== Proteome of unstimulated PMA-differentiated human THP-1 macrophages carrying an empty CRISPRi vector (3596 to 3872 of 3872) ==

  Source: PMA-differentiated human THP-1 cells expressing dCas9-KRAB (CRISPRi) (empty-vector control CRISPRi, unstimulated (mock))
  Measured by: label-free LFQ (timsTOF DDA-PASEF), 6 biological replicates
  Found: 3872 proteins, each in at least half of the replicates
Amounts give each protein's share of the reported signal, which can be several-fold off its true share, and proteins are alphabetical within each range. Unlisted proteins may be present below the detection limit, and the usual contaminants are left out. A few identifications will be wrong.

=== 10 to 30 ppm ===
Symbol	Description
AAGAB	Alpha- and gamma-adaptin-binding protein p34
ACSS2	Acetyl-coenzyme A synthetase, cytoplasmic
AGMAT	Guanidino acid hydrolase, mitochondrial
ANAPC5	Anaphase-promoting complex subunit 5
ANKS1A	Ankyrin repeat and SAM domain-containing protein 1A
APOBEC3G	DNA dC->dU-editing enzyme APOBEC-3G
ARHGAP27	Rho GTPase-activating protein 27
ARL6IP4	ADP-ribosylation factor-like protein 6-interacting protein 4
ARMC9	LisH domain-containing protein ARMC9
ASPSCR1	Tether containing UBX domain for GLUT4
ATM	Serine-protein kinase ATM
ATP2A3	Sarcoplasmic/endoplasmic reticulum calcium ATPase 3
B4GALT1	Beta-1,4-galactosyltransferase 1
BIN1	Myc box-dependent-interacting protein 1
BRAT1	Integrator complex assembly factor BRAT1
CAAP1	Caspase activity and apoptosis inhibitor 1
CADM1	Cell adhesion molecule 1
CBS	Cystathionine beta-synthase
CC2D1A	Coiled-coil and C2 domain-containing protein 1A
CDK13	Cyclin-dependent kinase 13
CDK4	Cyclin-dependent kinase 4
CETN2	Centrin-2
CFAP20	Cilia- and flagella-associated protein 20
CHURC1	Protein Churchill
COQ8B	Atypical kinase COQ8B, mitochondrial
CRABP1	Cellular retinoic acid-binding protein 1
CTDP1	RNA polymerase II subunit A C-terminal domain phosphatase
CUSTOS	Protein CUSTOS
CXorf38	Uncharacterized protein CXorf38
CYP20A1	Cytochrome P450 20A1
DDX55	ATP-dependent RNA helicase DDX55
DDX60	Probable ATP-dependent RNA helicase DDX60
DEF6	Differentially expressed in FDCP 6 homolog
DFFA	DNA fragmentation factor subunit alpha
DHX29	ATP-dependent RNA helicase DHX29
DIMT1	Dimethyladenosine transferase
DNAAF10	Dynein axonemal assembly factor 10
DNAJC17	DnaJ homolog subfamily C member 17
DNM3	Dynamin-3
DUS3L	tRNA-dihydrouridine(47) synthase [NAD(P)(+)]-like
ECI2	Enoyl-CoA delta isomerase 2
EGR2/EGR3/EGR1	E3 SUMO-protein ligase EGR2
ERCC3	General transcription and DNA repair factor IIH helicase/translocase subunit XPB
EXOC2	Exocyst complex component 2
FBXO30	F-box only protein 30
FBXO4	F-box only protein 4
FDXR	NADPH:adrenodoxin oxidoreductase, mitochondrial
FGD3	FYVE, RhoGEF and PH domain-containing protein 3
FIBP	Acidic fibroblast growth factor intracellular-binding protein
FNBP4	Formin-binding protein 4
FNTB	Protein farnesyltransferase subunit beta
FOSL1	Fos-related antigen 1
FOXO3	Forkhead box protein O3
FPGS	Folylpolyglutamate synthase, mitochondrial
FTH1	Ferritin heavy chain
GOLM1	Golgi membrane protein 1
GSK3A	Glycogen synthase kinase-3 alpha
GTF2B	Transcription initiation factor IIB
GTF2E1	General transcription factor IIE subunit 1
GTPBP10	GTP-binding protein 10
HIGD2A	HIG1 domain family member 2A, mitochondrial
IFIT1	Antiviral innate immune response effector IFIT1
IFNGR1	Interferon gamma receptor 1
IL18	Interleukin-18
INTS14	Integrator complex subunit 14
INTS6	Integrator complex subunit 6
INTS8	Integrator complex subunit 8
ITCH	E3 ubiquitin-protein ligase Itchy homolog
KDM2A	Lysine-specific demethylase 2A
KIF22	Kinesin-like protein KIF22
KLC4	Kinesin light chain 4
LIG3	DNA ligase 3
LPGAT1	Acyl-CoA:lysophosphatidylglycerol acyltransferase 1
LRRC57	Leucine-rich repeat-containing protein 57
LZIC	Protein LZIC
MAFB	Transcription factor MafB
MAGED2	Melanoma-associated antigen D2
MCL1	Induced myeloid leukemia cell differentiation protein Mcl-1
MCU	Calcium uniporter protein, mitochondrial
MED15	Mediator of RNA polymerase II transcription subunit 15
MED24	Mediator of RNA polymerase II transcription subunit 24
MGLL	Monoglyceride lipase
MIEF1	Mitochondrial ribosome and complex I assembly factor AltMIEF1
MRI1	Methylthioribose-1-phosphate isomerase
MTMR14	Phosphatidylinositol-3,5-bisphosphate 3-phosphatase MTMR14
MTRES1	Mitochondrial transcription rescue factor 1
NAB2/NAB1	NGFI-A-binding protein 2
NAXD	ATP-dependent (S)-NAD(P)H-hydrate dehydratase
NCAPH	Condensin complex subunit 2
NCF2	Neutrophil cytosol factor 2
NCOA7	Nuclear receptor coactivator 7
NDUFB7	NADH dehydrogenase [ubiquinone] 1 beta subcomplex subunit 7
NEK6	Serine/threonine-protein kinase Nek6
NELFE	Negative elongation factor E
NLRX1	NLR family member X1
NOL7	U3 small nucleolar RNA-associated protein NOL7
NQO2	Ribosyldihydronicotinamide dehydrogenase [quinone]
NRP2	Neuropilin-2
NSRP1	Nuclear speckle splicing regulatory protein 1
NXT1	NTF2-related export protein 1
OBSCN	Obscurin
OTULINL	Inactive ubiquitin thioesterase OTULINL
PANK4	4'-phosphopantetheine phosphatase
PARP10	Protein mono-ADP-ribosyltransferase PARP10
PARP12	Protein mono-ADP-ribosyltransferase PARP12
PCNT	Pericentrin
PDLIM4	PDZ and LIM domain protein 4
PHAX	Phosphorylated adapter RNA export protein
PIR	Pirin
PLBD2	Putative phospholipase B-like 2
PLXNA1	Plexin-A1
POLR2J/POLR2J3/POLR2J2	DNA-directed RNA polymerase II subunit RPB11-a
PPM1A	Protein phosphatase 1A
PPP6R2	Serine/threonine-protein phosphatase 6 regulatory subunit 2
PRMT3	Protein arginine N-methyltransferase 3
PSME4	Proteasome activator complex subunit 4
PSPH	Phosphoserine phosphatase
PTDSS2	Phosphatidylserine synthase 2
QSOX1	Sulfhydryl oxidase 1
RAB12	Ras-related protein Rab-12
RAB22A	Ras-related protein Rab-22A
RASSF5	Ras association domain-containing protein 5
RDH13	Retinol dehydrogenase 13
RDH14	Retinol dehydrogenase 14
REL	Proto-oncogene c-Rel
RHOT1	Mitochondrial Rho GTPase 1
RIGI	Antiviral innate immune response receptor RIG-I
RNASEH2B	Ribonuclease H2 subunit B
RNF126	E3 ubiquitin-protein ligase RNF126
RPS6KB1/RPS6KB2	Ribosomal protein S6 kinase beta-1
RPTOR	Regulatory-associated protein of mTOR
RSRC2	Arginine/serine-rich coiled-coil protein 2
SAMD9L	Sterile alpha motif domain-containing protein 9-like
SEC11C	Signal peptidase complex catalytic subunit SEC11C
SERPINB10	Serpin B10
SKIC2	Superkiller complex protein 2
SKIC3	Superkiller complex protein 3
SLC12A6	Solute carrier family 12 member 6
SLC25A32	Solute carrier family 25 member 32
SLC35A4	SLC35A4 upstream open reading frame protein
SLC4A1AP	Kanadaptin
SMAD2/SMAD3/SMAD9	Mothers against decapentaplegic homolog 2
SNX4	Sorting nexin-4
SP110	Sp110 nuclear body protein
SPI1	Transcription factor PU.1
SRFBP1	Serum response factor-binding protein 1
STAT2	Signal transducer and activator of transcription 2
STAT5A	Signal transducer and activator of transcription 5A
STK3	Serine/threonine-protein kinase 3
STX16	Syntaxin-16
SUZ12	Polycomb protein SUZ12
SVIL	Supervillin
TBC1D23	TBC1 domain family member 23
TDRD7	Tudor domain-containing protein 7
TELO2	Telomere length regulation protein TEL2 homolog
TEX2	Testis-expressed protein 2
TFPI2	Tissue factor pathway inhibitor 2
TMEM70	Transmembrane protein 70, mitochondrial
TMTC1	Protein O-mannosyl-transferase TMTC1
TMX4	Thioredoxin-related transmembrane protein 4
TOX4	TOX high mobility group box family member 4
TPRKB	EKC/KEOPS complex subunit TPRKB
TRAPPC11	Trafficking protein particle complex subunit 11
TRIAP1	TP53-regulated inhibitor of apoptosis 1
TRIP4	Activating signal cointegrator 1
TSC22D4	TSC22 domain family protein 4
TXNDC9	Thioredoxin domain-containing protein 9
UBAP1	Ubiquitin-associated protein 1
UBE2F	NEDD8-conjugating enzyme UBE2F
UBE2Q1	Ubiquitin-conjugating enzyme E2 Q1
UBR7	Putative E3 ubiquitin-protein ligase UBR7
UFSP2	Ufm1-specific protease 2
UQCC1	Ubiquinol-cytochrome c reductase complex assembly factor 1
USP19	Ubiquitin carboxyl-terminal hydrolase 19
VPS18	Vacuolar protein sorting-associated protein 18 homolog
WARS2	Tryptophan--tRNA ligase, mitochondrial
WDR46	WD repeat-containing protein 46
WDR47	WD repeat-containing protein 47
XIRP1	Xin actin-binding repeat-containing protein 1
XRN1	5'-3' exoribonuclease 1
YY1	Transcriptional repressor protein YY1
ZBTB8OS	Protein archease
ZFYVE16	Zinc finger FYVE domain-containing protein 16
ZMYM3	Zinc finger MYM-type protein 3
ZNF468	Zinc finger protein 468
ZNFX1	NFX1-type zinc finger-containing protein 1

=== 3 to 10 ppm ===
Symbol	Protein name
AARSD1	Alanyl-tRNA editing protein Aarsd1
ABHD6	Monoacylglycerol lipase ABHD6
ADAMDEC1	ADAM DEC1
ANAPC4	Anaphase-promoting complex subunit 4
AP1S1	AP-1 complex subunit sigma-1A
AP3S1	AP-3 complex subunit sigma-1
AZU1	Azurocidin
BAG5	BAG family molecular chaperone regulator 5
BLOC1S3	Biogenesis of lysosome-related organelles complex 1 subunit 3
CDC37L1	Hsp90 co-chaperone Cdc37-like 1
CHCHD5	Coiled-coil-helix-coiled-coil-helix domain-containing protein 5
CHMP7	Charged multivesicular body protein 7
COG2	Conserved oligomeric Golgi complex subunit 2
COG4	Conserved oligomeric Golgi complex subunit 4
COG7	Conserved oligomeric Golgi complex subunit 7
COMMD2	COMM domain-containing protein 2
COQ7	NADPH-dependent 3-demethoxyubiquinone 3-hydroxylase, mitochondrial
CSTF2T	Cleavage stimulation factor subunit 2 tau variant
CTBS	Di-N-acetylchitobiase
CYP7B1	Cytochrome P450 7B1
DBR1	Lariat debranching enzyme
DENND4B	DENN domain-containing protein 4B
DHRS1	Dehydrogenase/reductase SDR family member 1
DOK1	Docking protein 1
DPYD	Dihydropyrimidine dehydrogenase [NADP(+)]
EOGT	EGF domain-specific O-linked N-acetylglucosamine transferase
FAP	Prolyl endopeptidase FAP
FLI1	Friend leukemia integration 1 transcription factor
FMR1	Fragile X messenger ribonucleoprotein 1
FRG1	Protein FRG1
GBP4	Guanylate-binding protein 4
GGA1	ADP-ribosylation factor-binding protein GGA1
GIMAP8	GTPase IMAP family member 8
GUF1	Translation factor GUF1, mitochondrial
HMGN1	Non-histone chromosomal protein HMG-14
HYI	Putative hydroxypyruvate isomerase
IFIH1	Interferon-induced helicase C domain-containing protein 1
IFIT2	Interferon-induced protein with tetratricopeptide repeats 2
IFIT3	Interferon-induced protein with tetratricopeptide repeats 3
INTS12	Integrator complex subunit 12
KDM3B	Lysine-specific demethylase 3B
LONP2	Lon protease homolog 2, peroxisomal
LRIF1	Ligand-dependent nuclear receptor-interacting factor 1
MARCHF5	E3 ubiquitin-protein ligase MARCHF5
MRPS5	Small ribosomal subunit protein uS5m
NAA35	N-alpha-acetyltransferase 35, NatC auxiliary subunit
NAT1	Arylamine N-acetyltransferase 1
NLE1	Notchless protein homolog 1
NT5C	5'(3')-deoxyribonucleotidase, cytosolic type
NT5DC1	5'-nucleotidase domain-containing protein 1
NUB1	NEDD8 ultimate buster 1
NUDT1	Oxidized purine nucleoside triphosphate hydrolase
OSBPL11	Oxysterol-binding protein-related protein 11
PALM2AKAP2	PALM2-AKAP2 fusion protein
PAPSS2	Bifunctional 3'-phosphoadenosine 5'-phosphosulfate synthase 2
PARP14	Protein mono-ADP-ribosyltransferase PARP14
PARP9	Protein mono-ADP-ribosyltransferase PARP9
PIPOX	Peroxisomal sarcosine oxidase
PIPSL	Putative PIP5K1A and PSMD4-like protein
PLA2G4A	Cytosolic phospholipase A2
PLXDC2	Plexin domain-containing protein 2
PSMF1	Proteasome inhibitor PI31 subunit
QRICH1	Transcriptional regulator QRICH1
RELB	Transcription factor RelB
RELCH	RAB11-binding protein RELCH
RPL37	Large ribosomal subunit protein eL37
RRAD	GTP-binding protein RAD
RREB1	Ras-responsive element-binding protein 1
RSBN1	Lysine-specific demethylase 9
RXRA/RXRB/RXRG	Retinoic acid receptor RXR-alpha
SAMD4B	Protein Smaug homolog 2
SERPINE2	Glia-derived nexin
SETD7	Histone-lysine N-methyltransferase SETD7
SIRT6	NAD-dependent protein deacylase sirtuin-6
SPRY4	Protein sprouty homolog 4
SYNRG	Synergin gamma
TDP1	Tyrosyl-DNA phosphodiesterase 1
TFDP1	Transcription factor Dp-1
THEM4	Acyl-coenzyme A thioesterase THEM4
TIGAR	Fructose-2,6-bisphosphatase TIGAR
TMA16	Translation machinery-associated protein 16
TNFAIP2	Tumor necrosis factor alpha-induced protein 2
TNFAIP3	Tumor necrosis factor alpha-induced protein 3
TPMT	Thiopurine S-methyltransferase
TRAF1	TNF receptor-associated factor 1
TRMT1	tRNA (guanine(26)-N(2))-dimethyltransferase
UBE2L6	Ubiquitin/ISG15-conjugating enzyme E2 L6
UBE3C	Ubiquitin-protein ligase E3C
WDR48	WD repeat-containing protein 48
YTHDC1	YTH domain-containing protein 1

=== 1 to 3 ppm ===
Gene name	Name
HELZ2	3'-5' exoribonuclease HELZ2